# Carbon starvation versus carbon-replete control in Arabidopsis thaliana atg8 nine-gene mutant plants [1-187 of 1872]

Whole plants of an Arabidopsis thaliana mutant made with CRISPR/Cas9 and labelled as lacking all nine ATG8 genes were compared under carbon starvation and carbon-replete control conditions. ATG8 is the core ubiquitin-like autophagy protein, and removing the whole family severely impairs autophagy. The comparison shows how the proteome adapts to carbon limitation without functional ATG8.

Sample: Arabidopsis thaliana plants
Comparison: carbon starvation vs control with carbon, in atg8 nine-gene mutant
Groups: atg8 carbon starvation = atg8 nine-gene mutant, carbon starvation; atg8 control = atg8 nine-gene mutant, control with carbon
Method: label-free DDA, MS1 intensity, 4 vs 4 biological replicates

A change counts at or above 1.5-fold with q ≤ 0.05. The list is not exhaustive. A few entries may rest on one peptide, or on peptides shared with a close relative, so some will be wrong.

Of 4735 proteins compared, 734 were higher and 1138 lower in “atg8 carbon starvation” than in “atg8 control”.

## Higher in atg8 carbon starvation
BGAL4 – Beta-galactosidase 4 [Q9SCV8] [980x, 4/4 agree]
At1g80160 – glyoxylase I 7 [AT1G80160] [230x, 4/4 agree]
BCB – Blue copper protein [Q07488] [220x, 4/4 agree]
At4g25580 – CAP160 protein [AT4G25580] [140x, 4/4 agree]
PXG3 – Probable peroxygenase 3 [O22788] [110x, 4/4 agree]
AGT3 – Alanine--glyoxylate aminotransferase 2 homolog 2, mitochondrial [Q94AL9] [77x, 4/4 agree]
MGL – Methionine gamma-lyase [Q9SGU9] [59x, 4/4 agree]
NIT2 – Nitrilase 2 [P32962] [50x, 4/4 agree]
DIN4 – 2-oxoisovalerate dehydrogenase subunit beta 2, mitochondrial [Q9LDY2] [47x, 4/4 agree]
At5g53970 – Probable aminotransferase TAT2 [Q9FN30] [33x, 4/4 agree]
LEA14 – Probable desiccation-related protein LEA14 [O03983] [31x, 4/4 agree]
BGAL1 – Beta-galactosidase 1 [Q9SCW1] [29x, 4/4 agree]
STP1 – Sugar transport protein 1 [P23586] [27x, 4/4 agree]
BCAT2 – Branched-chain-amino-acid aminotransferase 2, chloroplastic [Q9M439] [25x, 4/4 agree]
HGO – Homogentisate 1,2-dioxygenase [Q9ZRA2] [24x, 4/4 agree]
At3g15450 – Aluminum induced protein with YGL and LRDR motifs [AT3G15450] [23x, 4/4 agree]
GLYI4 – Glyoxylase I 4 [Q9XI31] [23x, 4/4 agree]
STR15 – Rhodanese-like domain-containing protein 15, chloroplastic [Q38853] [21x, 4/4 agree]
MSD2 – Superoxide dismutase [Mn] 2, mitochondrial [Q9LYK8] [21x, 4/4 agree]
ACBP3 – Acyl-CoA-binding domain-containing protein 3 [Q9STX1] [19x, 4/4 agree]
XTH24 – Xyloglucan endotransglucosylase/hydrolase protein 24 [P24806] [19x, 4/4 agree]
At3g10020 – HYPOXIA RESPONSE UNKNOWN PROTEIN 26 [AT3G10020] [19x, 4/4 agree]
CYP89A9 – Cytochrome P450 89A9 [Q9SRQ1] [18x, 4/4 agree]
XTH15 – Xyloglucan endotransglucosylase/hydrolase protein 15 [Q38911] [16x, 4/4 agree]
At1g12010 – 1-aminocyclopropane-1-carboxylate oxidase 3 [O65378] [15x, 4/4 agree]
RAB18 – Dehydrin Rab18 [P30185] [14x, 4/4 agree]
ASN1 – Asparagine synthetase [glutamine-hydrolyzing] 1 [P49078] [14x, 4/4 agree]
GH3.5 – Indole-3-acetic acid-amido synthetase GH3.5 [O81829] [14x, 4/4 agree]
HOL2 – Probable thiol methyltransferase 1 [O80562] [14x, 4/4 agree]
EXLA1 – Expansin-like A1 [Q9LZT4] [13x, 4/4 agree]
NSP5 – Thiohydroximate-O-sulfate sulfur/sulfate-lyase (nitrile-forming) NSP5 [Q93XW5] [13x, 4/4 agree]
AMC9 – Metacaspase-9 [Q9FYE1] [13x, 4/4 agree]
LKR/SDH – Alpha-aminoadipic semialdehyde synthase [Q9SMZ4] [13x, 4/4 agree]
IVD – Isovaleryl-CoA dehydrogenase, mitochondrial [Q9SWG0] [12x, 4/4 agree]
MCCA – Methylcrotonoyl-CoA carboxylase subunit alpha, mitochondrial [Q42523] [12x, 4/4 agree]
At3g59480 – Probable fructokinase-4 [Q9M1B9] [12x, 4/4 agree]
PAO – Pheophorbide a oxygenase, chloroplastic [Q9FYC2] [12x, 4/4 agree]
At1g07040 – 2-oxoadipate dioxygenase/decarboxylase, chloroplastic [Q9LMJ7] [11x, 4/4 agree]
CRY1 – Cryptochrome-1 [Q43125] [11x, 4/4 agree]
THA1 – Low-specificity L-threonine aldolase 1 [Q8RXU4] [11x, 4/4 agree]
ASD1 – Alpha-L-arabinofuranosidase 1 [Q9SG80] [10x, 4/4 agree]
RFS6 – Probable galactinol--sucrose galactosyltransferase 6 [Q8RX87] [10x, 4/4 agree]
At1g21400 – 2-oxoisovalerate dehydrogenase subunit alpha 1, mitochondrial [Q9LPL5] [9.5x, 4/4 agree]
At1g13990 – AT4g27310/M4I22_120 [AT1G13990] [9.1x, 4/4 agree]
PME17 – Probable pectinesterase/pectinesterase inhibitor 17 [O22149] [8.7x, 4/4 agree]
BGLU46 – Beta-glucosidase 46 [O80690] [8x, 4/4 agree]
At4g00585 – Transmembrane protein [AT4G00585] [8x, 4/4 agree]

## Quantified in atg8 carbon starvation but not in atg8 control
XTH23 – Probable xyloglucan endotransglucosylase/hydrolase protein 23 [Q38910] [4/4 replicates]
GSTF3 – Glutathione S-transferase F3 [Q9SLM6] [4/4 replicates]
At1g14180 – RING/U-box superfamily protein [AT1G14180] [4/4 replicates]
NUA – Nuclear-pore anchor [A4GSN8] [4/4 replicates]
BCA6 – Beta carbonic anhydrase 6, mitochondrial [Q9C6F5] [4/4 replicates]
GDPD2 – Glycerophosphodiester phosphodiesterase GDPD2 [Q9FLM1] [4/4 replicates]
MES16 – pFDCC methylesterase MES16 [O23512] [4/4 replicates]
BCDH BETA1 – 2-oxoisovalerate dehydrogenase subunit beta 1, mitochondrial [Q9SAV3] [4/4 replicates]
CYP71B19 – Cytochrome P450 71B19 [Q9LTM4] [4/4 replicates]
LCAT4 – Lecithin-cholesterol acyltransferase-like 4 [Q71N54] [4/4 replicates]
PGIP1 – Polygalacturonase inhibitor 1 [Q9M5J9] [4/4 replicates]
PUB4 – U-box domain-containing protein 4 [O22193] [4/4 replicates]
At5g23840 – MD-2-related lipid-recognition domain-containing protein [AT5G23840] [4/4 replicates]
GLCAK2 – Probable glucuronokinase 2 [Q9LY82] [4/4 replicates]
CAD8 – Cinnamyl alcohol dehydrogenase 8 [Q02972] [4/4 replicates]
PGL1 – Probable 6-phosphogluconolactonase 1 [Q9LMX8] [4/4 replicates]
PIRL2 – Plant intracellular Ras-group-related LRR protein 2 [Q9LRV8] [4/4 replicates]
CXE7 – Probable carboxylesterase 7 [Q9ZQ91] [4/4 replicates]
QQT1 – GPN-loop GTPase QQT1 [Q56XY2] [4/4 replicates]
POX1 – Proline dehydrogenase 1, mitochondrial [P92983] [4/4 replicates]
At4g32870 – At4g32870 [AT4G32870] [4/4 replicates]
PER62 – Peroxidase 62 [Q9FKA4] [4/4 replicates]
FTB – Protein farnesyltransferase subunit beta [Q38920] [4/4 replicates]
GGB – Geranylgeranyl transferase type-1 subunit beta [O80642] [4/4 replicates]
PXG5 – Probable peroxygenase 5 [Q9CAB8] [4/4 replicates]
BGAL2 – Beta-galactosidase 2 [Q9LFA6] [4/4 replicates]
PUB24 – E3 ubiquitin-protein ligase PUB24 [Q9SF15] [4/4 replicates]
SAMC1 – S-adenosylmethionine carrier 1, chloroplastic/mitochondrial [Q94AG6] [4/4 replicates]
ATJ8 – Chaperone protein dnaJ 8, chloroplastic [Q9SAG8] [4/4 replicates]
FT – Protein FLOWERING LOCUS T [Q9SXZ2] [4/4 replicates]
At4g15955 – Alpha/beta-Hydrolases superfamily protein [AT4G15955] [4/4 replicates]
SD129 – G-type lectin S-receptor-like serine/threonine-protein kinase SD1-29 [O64782] [4/4 replicates]
PPH – Pheophytinase, chloroplastic [Q9FFZ1] [4/4 replicates]
NYC1 – Probable chlorophyll(ide) b reductase NYC1, chloroplastic [Q93ZA0] [4/4 replicates]
At3g63260 – non-specific serine/threonine protein kinase [AT3G63260] [4/4 replicates]
AT3G24200.2 [4/4 replicates]
PURU1 – Formyltetrahydrofolate deformylase 1, mitochondrial [Q93YQ3] [4/4 replicates]
At3g25400 – dCTP pyrophosphatase 1 [AT3G25400] [4/4 replicates]
MSI1 – Histone-binding protein MSI1 [O22467] [4/4 replicates]
At1g77480 – Aspartic proteinase Asp1 [AT1G77480] [4/4 replicates]
ATG18H – Autophagy-related protein 18h [Q8H1Q5] [4/4 replicates]
At5g17190 – Endoplasmic reticulum transmembrane protein [AT5G17190] [4/4 replicates]
CRRSP5 – Putative cysteine-rich repeat secretory protein 5 [Q9SH43] [4/4 replicates]
At5g47970 – Aldolase-type TIM barrel family protein [AT5G47970] [4/4 replicates]
LTI65 – Low-temperature-induced 65 kDa protein [Q04980] [4/4 replicates]

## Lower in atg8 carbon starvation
At1g35780 – N-lysine methyltransferase [AT1G35780] [160x, 4/4 agree]
APR1 – 5'-adenylylsulfate reductase 1, chloroplastic [P92979] [81x, 4/4 agree]
PUMPKIN – Uridylate kinase PUMPKIN, chloroplastic [Q9LSA9] [73x, 2/2 agree]
SKL1 – Probable inactive shikimate kinase like 1, chloroplastic [Q9LW20] [58x, 2/2 agree]
SUC1 – Sucrose transport protein SUC1 [Q39232] [57x, 3/3 agree]
AK2 – Aspartokinase 2, chloroplastic [O23653] [55x, 4/4 agree]
S-ACP-DES6 – Stearoyl-[acyl-carrier-protein] 9-desaturase 6, chloroplastic [Q84VY3] [48x, 4/4 agree]
At4g36390 – CDK5RAP1-like protein [Q8H0V1] [44x, 4/4 agree]
CER26 – Protein ECERIFERUM 26 [Q9SVM9] [43x, 3/3 agree]
RH53 – DEAD-box ATP-dependent RNA helicase 53, mitochondrial [Q9LUW5] [42x, 4/4 agree]
AT1G70200.1 – HIGH PHOTOSYNTHETIC EFFICIENCY 1 [38x, 3/3 agree]
At1g14710 – (thale cress) hypothetical protein [AT1G14710] [35x, 4/4 agree]
CHLM – Magnesium protoporphyrin IX methyltransferase, chloroplastic [Q9SW18] [34x, 4/4 agree]
ADT3 – Arogenate dehydratase 3, chloroplastic [Q9ZUY3] [33x, 4/4 agree]
CSI1 – Protein CELLULOSE SYNTHASE INTERACTIVE 1 [F4IIM1] [32x, 3/3 agree]
At1g47840 – Hexokinase-like 1 protein [Q9FZG4] [32x, 2/2 agree]
SBT1.8 – Subtilisin-like protease SBT1.8 [Q9ZUF6] [32x, 4/4 agree]
GUN4 – Tetrapyrrole-binding protein, chloroplastic [Q9LX31] [30x, 3/3 agree]
IPS3 – Probable inositol 3-phosphate synthase isozyme 3 [Q9LX12] [28x, 4/4 agree]
At5g58110 – AT5g58110/k21l19_90 [AT5G58110] [26x, 4/4 agree]
HCF101 – Fe-S cluster assembly factor HCF101, chloroplastic [Q6STH5] [24x, 4/4 agree]
At5g08650 – Translation factor GUF1 homolog, chloroplastic [Q9FNM5] [24x, 4/4 agree]
At3g25150 – AT3g25150/MJL12_9 [AT3G25150] [23x, 4/4 agree]
AT3G49990.1 [22x, 2/2 agree]
THI1 – Thiamine thiazole synthase, chloroplastic [Q38814] [22x, 4/4 agree]
rpoC1 – DNA-directed RNA polymerase subunit beta' [P56763] [20x, 2/2 agree]
NMT3 – Phosphoethanolamine N-methyltransferase 3 [Q9C6B9] [20x, 4/4 agree]
PAL1 – Phenylalanine ammonia-lyase 1 [P35510] [18x, 4/4 agree]
IPMS2 – 2-isopropylmalate synthase 2, chloroplastic [Q9C550] [18x, 4/4 agree]
rpoC2 – DNA-directed RNA polymerase subunit beta'' [P56764] [17x, 2/2 agree]
RH3 – DEAD-box ATP-dependent RNA helicase 3, chloroplastic [Q8L7S8] [17x, 4/4 agree]
At5g23890 – AT5G23890 protein [AT5G23890] [17x, 2/2 agree]
SPP – Stromal processing peptidase, chloroplastic [Q9FIH8] [17x, 4/4 agree]
RPS29A – Small ribosomal subunit protein uS14z/uS14y/uS14x [Q680P8] [16x, 4/4 agree]
ATJ2 – Chaperone protein dnaJ 2 [P42825] [16x, 2/2 agree]
At1g52780 – RING-type E3 ubiquitin transferase [AT1G52780] [16x, 4/4 agree]
ADT1 – Arogenate dehydratase/prephenate dehydratase 1, chloroplastic [Q9SA96] [15x, 4/4 agree]
At5g53620 – DUF7725 domain-containing protein [AT5G53620] [15x, 4/4 agree]
ECT3 – YTH domain-containing protein ECT3 [F4K1Z0] [15x, 4/4 agree]
CHLI2 – Magnesium-chelatase subunit ChlI-2, chloroplastic [Q5XF33] [15x, 4/4 agree]
NIA1 – Nitrate reductase [NADH] 1 [P11832] [15x, 4/4 agree]
At4g02480 – Uncharacterized protein At4g02480 [AT4G02480] [15x, 4/4 agree]
PME51 – Probable pectinesterase/pectinesterase inhibitor 51 [Q9LXD9] [14x, 4/4 agree]
AT1G15820.1 – light harvesting complex photosystem II subunit 6 [14x, 4/4 agree]
CHLH – Magnesium-chelatase subunit ChlH, chloroplastic [Q9FNB0] [14x, 4/4 agree]
At3g49140 – Uncharacterized protein At3g49140 [Q0WMN5] [14x, 3/3 agree]
At2g07020 – RING-type E3 ubiquitin transferase [AT2G07020] [14x, 4/4 agree]

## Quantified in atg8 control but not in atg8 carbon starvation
APR2 – 5'-adenylylsulfate reductase 2, chloroplastic [P92981] [4/4 replicates]
CYP79F1 – Dihomomethionine N-hydroxylase [Q949U1] [4/4 replicates]
RER1B – Protein RER1B [O48671] [4/4 replicates]
At5g50680 – SUMO activating enzyme 1B, ARABIDOPSIS THALIANA SUMO ACTIVATING ENZYME 1B [AT5G50680] [4/4 replicates]
APR3 – 5'-adenylylsulfate reductase 3, chloroplastic [P92980] [4/4 replicates]
ATP6-1 – ATP synthase subunit a-1 [P93298] [4/4 replicates]
PER42 – Peroxidase 42 [Q9SB81] [4/4 replicates]
At2g43590 – Endochitinase At2g43590 [O24658] [4/4 replicates]
NAA10 – N-terminal acetyltransferase A complex catalytic subunit NAA10 [Q9FKI4] [4/4 replicates]
HSFA1A – Heat stress transcription factor A-1a [P41151] [4/4 replicates]
FAD6 – Omega-6 fatty acid desaturase, chloroplastic [P46312] [4/4 replicates]
RPS10C – Small ribosomal subunit protein eS10x [Q9LTF2] [4/4 replicates]
CM1 – Chorismate mutase 1, chloroplastic [P42738] [4/4 replicates]
PSBR – Photosystem II 10 kDa polypeptide, chloroplastic [P27202] [4/4 replicates]
PHT1-1 – Inorganic phosphate transporter 1-1 [Q8VYM2] [4/4 replicates]
ACD11 – Accelerated cell death 11 [O64587] [4/4 replicates]
FAD7 – sn-2 acyl-lipid omega-3 desaturase (ferredoxin), chloroplastic [P46310] [4/4 replicates]
MSRB7 – Peptide methionine sulfoxide reductase B7 [Q8VY86] [4/4 replicates]
MYB23 – Transcription factor MYB23 [Q96276] [4/4 replicates]
At5g65840 – Thioredoxin superfamily protein [AT5G65840] [4/4 replicates]
At5g55180 – glucan endo-1,3-beta-D-glucosidase [AT5G55180] [4/4 replicates]
FTSHI2 – Probable inactive ATP-dependent zinc metalloprotease FTSHI 2, chloroplastic [A8MPR5] [4/4 replicates]
PRR1 – Pinoresinol reductase 1 [Q9FVQ6] [4/4 replicates]
ABCG34 – ABC transporter G family member 34 [Q7PC87] [4/4 replicates]
EMB506 – Ankyrin repeat domain-containing protein EMB506, chloroplastic [Q9SQK3] [4/4 replicates]
At4g24175 – Uncharacterized protein [AT4G24175] [4/4 replicates]
PPD3 – PsbP domain-containing protein 3, chloroplastic [Q9S720] [4/4 replicates]
SWEET11 – Bidirectional sugar transporter SWEET11 [Q9SMM5] [4/4 replicates]
At1g53900 – Translation initiation factor eIF2B subunit alpha [AT1G53900] [4/4 replicates]
NIFU1 – NifU-like protein 1, chloroplastic [Q93W77] [4/4 replicates]
IOS1 – LRR receptor-like serine/threonine-protein kinase IOS1 [Q9C8I6] [4/4 replicates]
THA8 – Protein THYLAKOID ASSEMBLY 8, chloroplastic [Q9LVW6] [4/4 replicates]
At4g21660 – Spliceosome associated protein-like [AT4G21660] [4/4 replicates]
At5g51840 – RAB6-interacting golgin [AT5G51840] [4/4 replicates]
AT4G14000.1 [4/4 replicates]
At4g10970 – UAP56-interacting export factor 1 [AT4G10970] [4/4 replicates]
APK2 – Adenylyl-sulfate kinase 2, chloroplastic [O49196] [4/4 replicates]
At5g12110 – Elongation factor 1-beta 1 [Q84WM9] [4/4 replicates]
At5g03460 – (thale cress) hypothetical protein [AT5G03460] [4/4 replicates]
IYO – Transcriptional elongation regulator MINIYO [Q8GYU3] [4/4 replicates]
SYP61 – Syntaxin-61 [Q946Y7] [4/4 replicates]
SK2 – Shikimate kinase 2, chloroplastic [Q8GY88] [4/4 replicates]
DYW7 – Pentatricopeptide repeat-containing protein At1g19720 [Q9FXH1] [4/4 replicates]
At2g06500 – Ac-like transposase [AT2G06500] [4/4 replicates]
WAT1 – Protein WALLS ARE THIN 1 [Q94AP3] [4/4 replicates]
FTSHI4 – Probable inactive ATP-dependent zinc metalloprotease FTSHI 4, chloroplastic [F4KF14] [4/4 replicates]
NOP2C – rRNA (cytosine-C(5))-methyltransferase NOP2C [Q84MA1] [4/4 replicates]
At1g75460 – ATP-dependent protease La (LON) domain protein [AT1G75460] [4/4 replicates]

Beta-galactosidase 4 rises almost a thousandfold. Dark-inducible amino-acid-catabolic enzymes also increase, including DIN4, BCAT2, tyrosine aminotransferase TAT2 and homogentisate dioxygenase, together with asparagine synthetase ASN1 and the sugar transporter STP1. Sulfate-assimilation enzymes drop: APR1 falls about eightyfold, and APR2, APR3 and APK2 were not detected under starvation.